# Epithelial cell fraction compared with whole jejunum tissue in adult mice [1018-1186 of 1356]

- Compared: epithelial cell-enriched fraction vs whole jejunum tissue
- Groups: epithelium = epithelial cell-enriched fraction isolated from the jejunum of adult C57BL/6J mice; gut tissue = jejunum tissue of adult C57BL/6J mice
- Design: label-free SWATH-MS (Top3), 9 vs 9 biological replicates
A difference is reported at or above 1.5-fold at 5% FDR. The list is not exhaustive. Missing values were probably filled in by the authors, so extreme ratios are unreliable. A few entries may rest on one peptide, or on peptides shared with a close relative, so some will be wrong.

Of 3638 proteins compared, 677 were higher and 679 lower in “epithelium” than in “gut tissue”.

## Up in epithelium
{"gene": "Hadha", "protein id": "Q8BMS1", "protein name": "Trifunctional enzyme subunit alpha, mitochondrial", "factor": "1.6-fold", "q": "5e-06"}
{"gene": "Kgd4", "protein id": "Q9CQX8", "protein name": "Alpha-ketoglutarate dehydrogenase component 4", "factor": "1.6-fold", "q": "2e-05"}
{"gene": "Prkg2", "protein id": "Q61410", "protein name": "cGMP-dependent protein kinase 2", "factor": "1.6-fold", "q": 0.0004}
{"gene": "Acss1", "protein id": "Q99NB1", "protein name": "Acetyl-coenzyme A synthetase 2-like, mitochondrial", "factor": "1.6-fold", "q": "7e-07"}
{"gene": "Atp5f1e", "protein id": "P56382", "protein name": "ATP synthase F(1) complex subunit epsilon, mitochondrial", "factor": "1.6-fold", "q": "6e-06"}
{"gene": "Podnl1", "protein id": "Q6P3Y9", "protein name": "Podocan-like protein 1", "factor": "1.6-fold", "q": 0.0003}
{"gene": "Mrpl18", "protein id": "Q9CQL5", "protein name": "Large ribosomal subunit protein uL18m", "factor": "1.6-fold", "q": "1e-05"}
{"gene": "Idh3g", "protein id": "P70404", "protein name": "Isocitrate dehydrogenase [NAD] subunit gamma 1, mitochondrial", "factor": "1.6-fold", "q": "2e-06"}
{"gene": "Plbd1", "protein id": "Q8VCI0", "protein name": "Phospholipase B-like 1", "factor": "1.6-fold", "q": "1e-05"}
{"gene": "Znf326", "protein id": "O88291", "protein name": "DBIRD complex subunit ZNF326", "factor": "1.6-fold", "q": 0.0004}
{"gene": "Por", "protein id": "P37040", "protein name": "NADPH--cytochrome P450 reductase", "factor": "1.6-fold", "q": "7e-06"}
{"gene": "Atp5f1a", "protein id": "Q03265", "protein name": "ATP synthase F(1) complex subunit alpha, mitochondrial", "factor": "1.6-fold", "q": "3e-06"}
{"gene": "Agpat1", "protein id": "O35083", "protein name": "1-acyl-sn-glycerol-3-phosphate acyltransferase alpha", "factor": "1.6-fold", "q": 0.0001}
{"gene": "Thoc6", "protein id": "Q5U4D9", "protein name": "THO complex subunit 6 homolog", "factor": "1.6-fold", "q": 0.001}
{"gene": "Gfer", "protein id": "P56213", "protein name": "FAD-linked sulfhydryl oxidase ALR", "factor": "1.6-fold", "q": 0.002}
{"gene": "Ripk3", "protein id": "Q9QZL0", "protein name": "Receptor-interacting serine/threonine-protein kinase 3", "factor": "1.6-fold", "q": 0.0004}
{"gene": "Tomm40", "protein id": "Q9QYA2", "protein name": "Mitochondrial import receptor subunit TOM40 homolog", "factor": "1.6-fold", "q": "4e-05"}
{"gene": "Mrpl9", "protein id": "Q99N94", "protein name": "Large ribosomal subunit protein bL9m", "factor": "1.6-fold", "q": "2e-05"}
{"gene": "Q9D7E4", "protein id": "Q9D7E4", "protein name": "UPF0449 protein C19orf25 homolog", "factor": "1.6-fold", "q": 0.004}
{"gene": "Cpox", "protein id": "P36552", "protein name": "Oxygen-dependent coproporphyrinogen-III oxidase, mitochondrial", "factor": "1.6-fold", "q": 0.0002}
{"gene": "Lonp1", "protein id": "Q8CGK3", "protein name": "Lon protease homolog, mitochondrial", "factor": "1.6-fold", "q": "1e-06"}
{"gene": "Mrps9", "protein id": "Q9D7N3", "protein name": "Small ribosomal subunit protein uS9m", "factor": "1.6-fold", "q": "3e-06"}
{"gene": "Tex10", "protein id": "Q3URQ0", "protein name": "Testis-expressed protein 10", "factor": "1.6-fold", "q": 0.003}
{"gene": "Atp5mk", "protein id": "Q78IK2", "protein name": "ATP synthase F(0) complex subunit k, mitochondrial", "factor": "1.6-fold", "q": "3e-05"}
{"gene": "Tmem30b", "protein id": "Q8BHG3", "protein name": "Cell cycle control protein 50B", "factor": "1.6-fold", "q": "7e-05"}
{"gene": "Cenpv", "protein id": "Q9CXS4", "protein name": "Centromere protein V", "factor": "1.6-fold", "q": 0.0001}
{"gene": "Hmgcl", "protein id": "P38060", "protein name": "Hydroxymethylglutaryl-CoA lyase, mitochondrial", "factor": "1.6-fold", "q": "9e-06"}
{"gene": "Atp5f1b", "protein id": "P56480", "protein name": "ATP synthase F(1) complex catalytic subunit beta, mitochondrial", "factor": "1.6-fold", "q": "5e-06"}
{"gene": "Iqgap2", "protein id": "Q3UQ44", "protein name": "Ras GTPase-activating-like protein IQGAP2", "factor": "1.6-fold", "q": 0.001}
{"gene": "Nup58", "protein id": "Q8R332", "protein name": "Nucleoporin p58/p45", "factor": "1.6-fold", "q": "2e-05"}
{"gene": "Lamtor1", "protein id": "Q9CQ22", "protein name": "Ragulator complex protein LAMTOR1", "factor": "1.6-fold", "q": "3e-06"}
{"gene": "Slc2a1", "protein id": "P17809", "protein name": "Solute carrier family 2, facilitated glucose transporter member 1", "factor": "1.6-fold", "q": "4e-06"}
{"gene": "Guca2b", "protein id": "O09051", "protein name": "Guanylate cyclase activator 2B", "factor": "1.6-fold", "q": "6e-05"}
{"gene": "Coa6", "protein id": "Q8BGD8", "protein name": "Cytochrome c oxidase assembly factor 6 homolog", "factor": "1.6-fold", "q": 0.0002}
{"gene": "Mrps28", "protein id": "Q9CY16", "protein name": "Small ribosomal subunit protein bS1m", "factor": "1.6-fold", "q": "5e-06"}
{"gene": "Hectd1", "protein id": "Q69ZR2", "protein name": "E3 ubiquitin-protein ligase HECTD1", "factor": "1.6-fold", "q": 0.03}
{"gene": "Cnpy2", "protein id": "Q9QXT0", "protein name": "Protein canopy homolog 2", "factor": "1.6-fold", "q": "1e-06"}
{"gene": "Nfu1", "protein id": "Q9QZ23", "protein name": "NFU1 iron-sulfur cluster scaffold homolog, mitochondrial", "factor": "1.6-fold", "q": "1e-06"}
{"gene": "Timm8a1", "protein id": "Q9WVA2", "protein name": "Mitochondrial import inner membrane translocase subunit Tim8 A", "factor": "1.6-fold", "q": "4e-06"}
{"gene": "Fdxr", "protein id": "Q61578", "protein name": "NADPH:adrenodoxin oxidoreductase, mitochondrial", "factor": "1.6-fold", "q": 0.001}
{"gene": "Mrpl21", "protein id": "Q9D1N9", "protein name": "Large ribosomal subunit protein bL21m", "factor": "1.6-fold", "q": "8e-05"}
{"gene": "Mrpl38", "protein id": "Q8K2M0", "protein name": "Large ribosomal subunit protein mL38", "factor": "1.6-fold", "q": "5e-06"}
{"gene": "Myo1e", "protein id": "E9Q634", "protein name": "Unconventional myosin-Ie", "factor": "1.6-fold", "q": 0.0003}
{"gene": "Pecr", "protein id": "Q99MZ7", "protein name": "Peroxisomal trans-2-enoyl-CoA reductase", "factor": "1.6-fold", "q": "4e-06"}
{"gene": "Cebpz", "protein id": "P53569", "protein name": "CCAAT/enhancer-binding protein zeta", "factor": "1.6-fold", "q": 0.002}
{"gene": "Idh3a", "protein id": "Q9D6R2", "protein name": "Isocitrate dehydrogenase [NAD] subunit alpha, mitochondrial", "factor": "1.6-fold", "q": "4e-06"}
{"gene": "Ech1", "protein id": "O35459", "protein name": "Delta(3,5)-Delta(2,4)-dienoyl-CoA isomerase, mitochondrial", "factor": "1.6-fold", "q": "1e-05"}
{"gene": "Mrpl22", "protein id": "Q8BU88", "protein name": "Large ribosomal subunit protein uL22m", "factor": "1.6-fold", "q": "3e-05"}
{"gene": "Slirp", "protein id": "Q9D8T7", "protein name": "SRA stem-loop-interacting RNA-binding protein, mitochondrial", "factor": "1.6-fold", "q": "3e-05"}
{"gene": "Ebp", "protein id": "P70245", "protein name": "3-beta-hydroxysteroid-Delta(8),Delta(7)-isomerase", "factor": "1.6-fold", "q": 0.002}
{"gene": "Adam10", "protein id": "O35598", "protein name": "Disintegrin and metalloproteinase domain-containing protein 10", "factor": "1.6-fold", "q": "1e-05"}
{"gene": "Pmpca", "protein id": "Q9DC61", "protein name": "Mitochondrial-processing peptidase subunit alpha", "factor": "1.6-fold", "q": "1e-06"}
{"gene": "Sec22b", "protein id": "O08547", "protein name": "Vesicle-trafficking protein SEC22b", "factor": "1.6-fold", "q": 0.0001}
{"gene": "Tomm70", "protein id": "Q9CZW5", "protein name": "Mitochondrial import receptor subunit TOM70", "factor": "1.6-fold", "q": "1e-05"}
{"gene": "Trap1", "protein id": "Q9CQN1", "protein name": "Heat shock protein 75 kDa, mitochondrial", "factor": "1.6-fold", "q": "1e-05"}
{"gene": "Coq3", "protein id": "Q8BMS4", "protein name": "Ubiquinone biosynthesis O-methyltransferase, mitochondrial", "factor": "1.6-fold", "q": "8e-05"}
{"gene": "Fdft1", "protein id": "P53798", "protein name": "Squalene synthase", "factor": "1.6-fold", "q": 0.001}
{"gene": "P10404", "protein id": "P10404", "protein name": "MLV-related proviral Env polyprotein", "factor": "1.6-fold", "q": 0.001}
{"gene": "Crot", "protein id": "Q9DC50", "protein name": "Peroxisomal carnitine O-octanoyltransferase", "factor": "1.6-fold", "q": "6e-05"}
{"gene": "Specc1", "protein id": "Q5SXY1", "protein name": "Cytospin-B", "factor": "1.6-fold", "q": "2e-05"}
{"gene": "Hint2", "protein id": "Q9D0S9", "protein name": "Adenosine 5'-monophosphoramidase HINT2", "factor": "1.6-fold", "q": "7e-06"}
{"gene": "Sptan1", "protein id": "P16546", "protein name": "Spectrin alpha chain, non-erythrocytic 1", "factor": "1.6-fold", "q": "3e-06"}
{"gene": "Myh7b", "protein id": "A2AQP0", "protein name": "Myosin-7B", "factor": "1.6-fold", "q": 0.002}
{"gene": "Mtx2", "protein id": "O88441", "protein name": "Metaxin-2", "factor": "1.6-fold", "q": "3e-06"}
{"gene": "Uap1l1", "protein id": "Q3TW96", "protein name": "UDP-N-acetylhexosamine pyrophosphorylase-like protein 1", "factor": "1.6-fold", "q": 0.01}
{"gene": "Dsc2", "protein id": "P55292", "protein name": "Desmocollin-2", "factor": "1.6-fold", "q": "2e-05"}
{"gene": "Yipf4", "protein id": "Q8C407", "protein name": "Protein YIPF4", "factor": "1.6-fold", "q": 0.001}
{"gene": "Cldn15", "protein id": "Q9Z0S5", "protein name": "Claudin-15", "factor": "1.6-fold", "q": 0.001}
{"gene": "Rpn1", "protein id": "Q91YQ5", "protein name": "Dolichyl-diphosphooligosaccharide--protein glycosyltransferase subunit 1", "factor": "1.6-fold", "q": 0.0009}
{"gene": "Retsat", "protein id": "Q64FW2", "protein name": "All-trans-retinol 13,14-reductase", "factor": "1.6-fold", "q": 0.0004}
{"gene": "Bphl", "protein id": "Q8R164", "protein name": "Serine hydrolase BPHL", "factor": "1.6-fold", "q": "1e-05"}
{"gene": "Sart1", "protein id": "Q9Z315", "protein name": "U4/U6.U5 tri-snRNP-associated protein 1", "factor": "1.6-fold", "q": 0.0001}
{"gene": "Ndufb10", "protein id": "Q9DCS9", "protein name": "NADH dehydrogenase [ubiquinone] 1 beta subcomplex subunit 10", "factor": "1.6-fold", "q": "5e-05"}
{"gene": "Acsf3", "protein id": "Q3URE1", "protein name": "Malonate--CoA ligase ACSF3, mitochondrial", "factor": "1.6-fold", "q": "1e-05"}
{"gene": "Aldh3a2", "protein id": "P47740", "protein name": "Aldehyde dehydrogenase family 3 member A2", "factor": "1.6-fold", "q": 0.0001}
{"gene": "Ndufa5", "protein id": "Q9CPP6", "protein name": "NADH dehydrogenase [ubiquinone] 1 alpha subcomplex subunit 5", "factor": "1.6-fold", "q": "3e-05"}
{"gene": "Bpnt2", "protein id": "Q80V26", "protein name": "Golgi-resident adenosine 3',5'-bisphosphate 3'-phosphatase", "factor": "1.6-fold", "q": 0.001}
{"gene": "Mgst1", "protein id": "Q91VS7", "protein name": "Microsomal glutathione S-transferase 1", "factor": "1.6-fold", "q": 0.0004}
{"gene": "Ndufb11", "protein id": "O09111", "protein name": "NADH dehydrogenase [ubiquinone] 1 beta subcomplex subunit 11, mitochondrial", "factor": "1.6-fold", "q": "4e-05"}
{"gene": "Mydgf", "protein id": "Q9CPT4", "protein name": "Myeloid-derived growth factor", "factor": "1.6-fold", "q": "2e-05"}
{"gene": "D2hgdh", "protein id": "Q8CIM3", "protein name": "D-2-hydroxyglutarate dehydrogenase, mitochondrial", "factor": "1.6-fold", "q": 0.002}
{"gene": "Erp29", "protein id": "P57759", "protein name": "Endoplasmic reticulum resident protein 29", "factor": "1.6-fold", "q": "2e-05"}
{"gene": "Opa1", "protein id": "P58281", "protein name": "Dynamin-like GTPase OPA1, mitochondrial", "factor": "1.6-fold", "q": 0.003}
{"gene": "Golm1", "protein id": "Q91XA2", "protein name": "Golgi membrane protein 1", "factor": "1.6-fold", "q": "1e-05"}
{"gene": "Mrpl53", "protein id": "Q9D1H8", "protein name": "Large ribosomal subunit protein mL53", "factor": "1.6-fold", "q": 0.0008}

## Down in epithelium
{"gene": "Ppp3cb", "accession": "P48453", "description": "Serine/threonine-protein phosphatase 2B catalytic subunit beta isoform", "factor": "1.6-fold", "q": 0.0001}
{"gene": "Cacybp", "accession": "Q9CXW3", "description": "Calcyclin-binding protein", "factor": "1.6-fold", "q": "8e-06"}
{"gene": "Rps14", "accession": "P62264", "description": "Small ribosomal subunit protein uS11", "factor": "1.6-fold", "q": "5e-05"}
{"gene": "Ywhah", "accession": "P68510", "description": "14-3-3 protein eta", "factor": "1.6-fold", "q": "6e-05"}
{"gene": "Nars1", "accession": "Q8BP47", "description": "Asparagine--tRNA ligase, cytoplasmic", "factor": "1.6-fold", "q": "8e-05"}
{"gene": "Pgp", "accession": "Q8CHP8", "description": "Glycerol-3-phosphate phosphatase", "factor": "1.6-fold", "q": 0.0002}
{"gene": "Eif5", "accession": "P59325", "description": "Eukaryotic translation initiation factor 5", "factor": "1.6-fold", "q": "5e-06"}
{"gene": "Ube2z", "accession": "Q3UE37", "description": "Ubiquitin-conjugating enzyme E2 Z", "factor": "1.6-fold", "q": "7e-05"}
{"gene": "Pgm1", "accession": "Q9D0F9", "description": "Phosphoglucomutase-1", "factor": "1.6-fold", "q": "2e-05"}
{"gene": "Impdh2", "accession": "P24547", "description": "Inosine-5'-monophosphate dehydrogenase 2", "factor": "1.6-fold", "q": "2e-05"}
{"gene": "Ces1d", "accession": "Q8VCT4", "description": "Carboxylesterase 1D", "factor": "1.6-fold", "q": 0.001}
{"gene": "Abraxas2", "accession": "Q3TCJ1", "description": "BRISC complex subunit Abraxas 2", "factor": "1.6-fold", "q": 0.01}
{"gene": "Snx5", "accession": "Q9D8U8", "description": "Sorting nexin-5", "factor": "1.6-fold", "q": "2e-05"}
{"gene": "Pls3", "accession": "Q99K51", "description": "Plastin-3", "factor": "1.6-fold", "q": 0.0005}
{"gene": "Actr1b", "accession": "Q8R5C5", "description": "Beta-centractin", "factor": "1.6-fold", "q": 0.002}
{"gene": "Lgals2", "accession": "Q9CQW5", "description": "Galectin-2", "factor": "1.6-fold", "q": "1e-05"}
{"gene": "Eif3l", "accession": "Q8QZY1", "description": "Eukaryotic translation initiation factor 3 subunit L", "factor": "1.6-fold", "q": "4e-06"}
{"gene": "Rap1a", "accession": "P62835", "description": "Ras-related protein Rap-1A", "factor": "1.6-fold", "q": "5e-05"}
{"gene": "Tubb4a", "accession": "Q9D6F9", "description": "Tubulin beta-4A chain", "factor": "1.6-fold", "q": 0.002}
{"gene": "Pin1", "accession": "Q9QUR7", "description": "Peptidyl-prolyl cis-trans isomerase NIMA-interacting 1", "factor": "1.6-fold", "q": "2e-05"}
{"gene": "Ptgfrn", "accession": "Q9WV91", "description": "Prostaglandin F2 receptor negative regulator", "factor": "1.6-fold", "q": 0.0002}
{"gene": "Unc45a", "accession": "Q99KD5", "description": "Protein unc-45 homolog A", "factor": "1.6-fold", "q": "8e-06"}
{"gene": "Aldh1a1", "accession": "P24549", "description": "Aldehyde dehydrogenase 1A1", "factor": "1.6-fold", "q": 0.004}
{"gene": "Crk", "accession": "Q64010", "description": "Adapter molecule crk", "factor": "1.6-fold", "q": "8e-06"}
{"gene": "Micos10", "accession": "Q7TNS2", "description": "MICOS complex subunit Mic10", "factor": "1.6-fold", "q": 0.005}
{"gene": "Eef1a2", "accession": "P62631", "description": "Elongation factor 1-alpha 2", "factor": "1.6-fold", "q": 0.0001}
{"gene": "Eps15l1", "accession": "Q60902", "description": "Epidermal growth factor receptor substrate 15-like 1", "factor": "1.6-fold", "q": 0.0001}
{"gene": "Ppp1r1b", "accession": "Q60829", "description": "Protein phosphatase 1 regulatory subunit 1B", "factor": "1.6-fold", "q": "7e-06"}
{"gene": "Macf1", "accession": "Q9QXZ0", "description": "Microtubule-actin cross-linking factor 1, isoforms 1/2/3/4", "factor": "1.6-fold", "q": 0.01}
{"gene": "Cct8", "accession": "P42932", "description": "T-complex protein 1 subunit theta", "factor": "1.6-fold", "q": "6e-06"}
{"gene": "Rcn2", "accession": "Q8BP92", "description": "Reticulocalbin-2", "factor": "1.6-fold", "q": 0.0001}
{"gene": "Stip1", "accession": "Q60864", "description": "Stress-induced-phosphoprotein 1", "factor": "1.6-fold", "q": "1e-05"}
{"gene": "Galk2", "accession": "Q68FH4", "description": "N-acetylgalactosamine kinase", "factor": "1.6-fold", "q": "6e-05"}
{"gene": "Septin9", "accession": "Q80UG5", "description": "Septin-9", "factor": "1.6-fold", "q": "9e-07"}
{"gene": "Ptpa", "accession": "P58389", "description": "Serine/threonine-protein phosphatase 2A activator", "factor": "1.6-fold", "q": "3e-05"}
{"gene": "Tmsb10", "accession": "Q6ZWY8", "description": "Thymosin beta-10", "factor": "1.6-fold", "q": 0.02}
{"gene": "Gdi2", "accession": "Q61598", "description": "Rab GDP dissociation inhibitor beta", "factor": "1.6-fold", "q": 0.0005}
{"gene": "Fam107b", "accession": "Q3TGF2", "description": "Protein FAM107B", "factor": "1.6-fold", "q": 0.0009}
{"gene": "Nit1", "accession": "Q8VDK1", "description": "Deaminated glutathione amidase", "factor": "1.6-fold", "q": 0.002}
{"gene": "Prkar1a", "accession": "Q9DBC7", "description": "cAMP-dependent protein kinase type I-alpha regulatory subunit", "factor": "1.6-fold", "q": "6e-06"}
{"gene": "Anp32e", "accession": "P97822", "description": "Acidic leucine-rich nuclear phosphoprotein 32 family member E", "factor": "1.6-fold", "q": "7e-05"}
{"gene": "Ppp2r5e", "accession": "Q61151", "description": "Serine/threonine-protein phosphatase 2A 56 kDa regulatory subunit epsilon isoform", "factor": "1.6-fold", "q": 0.0004}
{"gene": "Fen1", "accession": "P39749", "description": "Flap endonuclease 1", "factor": "1.6-fold", "q": 0.0003}
{"gene": "Rps9", "accession": "Q6ZWN5", "description": "Small ribosomal subunit protein uS4", "factor": "1.6-fold", "q": 0.0004}
{"gene": "Isoc1", "accession": "Q91V64", "description": "Isochorismatase domain-containing protein 1", "factor": "1.6-fold", "q": 0.0003}
{"gene": "Psmd9", "accession": "Q9CR00", "description": "26S proteasome non-ATPase regulatory subunit 9", "factor": "1.6-fold", "q": "8e-06"}
{"gene": "Nid2", "accession": "O88322", "description": "Nidogen-2", "factor": "1.6-fold", "q": 0.0001}
{"gene": "Rad23b", "accession": "P54728", "description": "UV excision repair protein RAD23 homolog B", "factor": "1.6-fold", "q": "3e-06"}
{"gene": "Cstb", "accession": "Q62426", "description": "Cystatin-B", "factor": "1.6-fold", "q": "2e-05"}
{"gene": "Tprkb", "accession": "Q8QZZ7", "description": "EKC/KEOPS complex subunit Tprkb", "factor": "1.6-fold", "q": 0.02}
{"gene": "Lamb2", "accession": "Q61292", "description": "Laminin subunit beta-2", "factor": "1.6-fold", "q": "1e-05"}
{"gene": "Nqo1", "accession": "Q64669", "description": "NAD(P)H dehydrogenase [quinone] 1", "factor": "1.6-fold", "q": "5e-05"}
{"gene": "Atic", "accession": "Q9CWJ9", "description": "Bifunctional purine biosynthesis protein ATIC", "factor": "1.6-fold", "q": "3e-06"}
{"gene": "Dhx36", "accession": "Q8VHK9", "description": "ATP-dependent DNA/RNA helicase DHX36", "factor": "1.6-fold", "q": 0.007}
{"gene": "Bles03", "accession": "Q8VD62", "description": "UPF0696 protein C11orf68 homolog", "factor": "1.6-fold", "q": 0.0001}
{"gene": "Ccs", "accession": "Q9WU84", "description": "Copper chaperone for superoxide dismutase", "factor": "1.6-fold", "q": 0.0007}
{"gene": "Cdv3", "accession": "Q4VAA2", "description": "Protein CDV3", "factor": "1.6-fold", "q": "1e-05"}
{"gene": "Cuta", "accession": "Q9CQ89", "description": "Protein CutA", "factor": "1.6-fold", "q": 0.0003}
{"gene": "Pafah1b3", "accession": "Q61205", "description": "Platelet-activating factor acetylhydrolase IB subunit alpha1", "factor": "1.6-fold", "q": 0.0001}
{"gene": "Kmt2a", "accession": "P55200", "description": "Histone-lysine N-methyltransferase 2A", "factor": "1.6-fold", "q": 0.002}
{"gene": "Eif1ax", "accession": "Q8BMJ3", "description": "Eukaryotic translation initiation factor 1A, X-chromosomal", "factor": "1.6-fold", "q": "3e-05"}
{"gene": "Drap1", "accession": "Q9D6N5", "description": "Dr1-associated corepressor", "factor": "1.6-fold", "q": "3e-05"}
{"gene": "Aif1l", "accession": "Q9EQX4", "description": "Allograft inflammatory factor 1-like", "factor": "1.6-fold", "q": 0.004}
{"gene": "Pcmt1", "accession": "P23506", "description": "Protein-L-isoaspartate(D-aspartate) O-methyltransferase", "factor": "1.6-fold", "q": "8e-06"}
{"gene": "Sec23b", "accession": "Q9D662", "description": "Protein transport protein Sec23B", "factor": "1.6-fold", "q": "1e-06"}
{"gene": "Wdr46", "accession": "Q9Z0H1", "description": "WD repeat-containing protein 46", "factor": "1.6-fold", "q": 0.0005}
{"gene": "Ube2l3", "accession": "P68037", "description": "Ubiquitin-conjugating enzyme E2 L3", "factor": "1.6-fold", "q": 0.0002}
{"gene": "Gnpnat1", "accession": "Q9JK38", "description": "Glucosamine 6-phosphate N-acetyltransferase", "factor": "1.6-fold", "q": 0.002}
{"gene": "Snx27", "accession": "Q3UHD6", "description": "Sorting nexin-27", "factor": "1.6-fold", "q": 0.0002}
{"gene": "Ddx46", "accession": "Q569Z5", "description": "Probable ATP-dependent RNA helicase DDX46", "factor": "1.6-fold", "q": "2e-05"}
{"gene": "Lsm14b", "accession": "Q8CGC4", "description": "Protein LSM14 homolog B", "factor": "1.6-fold", "q": 0.0003}
{"gene": "Cul4b", "accession": "A2A432", "description": "Cullin-4B", "factor": "1.6-fold", "q": 0.006}
{"gene": "Eif2b5", "accession": "Q8CHW4", "description": "Translation initiation factor eIF2B subunit epsilon", "factor": "1.6-fold", "q": 0.0002}
{"gene": "Edf1", "accession": "Q9JMG1", "description": "Endothelial differentiation-related factor 1", "factor": "1.6-fold", "q": 0.0004}
{"gene": "Sars1", "accession": "P26638", "description": "Serine--tRNA ligase, cytoplasmic", "factor": "1.6-fold", "q": "4e-06"}
{"gene": "Csde1", "accession": "Q91W50", "description": "Cold shock domain-containing protein E1", "factor": "1.6-fold", "q": "1e-05"}
{"gene": "Ppm1a", "accession": "P49443", "description": "Protein phosphatase 1A", "factor": "1.6-fold", "q": 0.0009}
{"gene": "Snx3", "accession": "O70492", "description": "Sorting nexin-3", "factor": "1.6-fold", "q": "2e-06"}
{"gene": "Prdx6", "accession": "O08709", "description": "Peroxiredoxin-6", "factor": "1.6-fold", "q": 0.0001}
{"gene": "Pdlim1", "accession": "O70400", "description": "PDZ and LIM domain protein 1", "factor": "1.6-fold", "q": 0.0008}
{"gene": "Apoc3", "accession": "P33622", "description": "Apolipoprotein C-III", "factor": "1.6-fold", "q": 0.01}
{"gene": "Psmb7", "accession": "P70195", "description": "Proteasome subunit beta type-7", "factor": "1.6-fold", "q": "6e-05"}
{"gene": "Clic1", "accession": "Q9Z1Q5", "description": "Chloride intracellular channel protein 1", "factor": "1.6-fold", "q": 0.002}
{"gene": "Q9CRC3", "accession": "Q9CRC3", "description": "UPF0235 protein C15orf40 homolog", "factor": "1.6-fold", "q": 0.0004}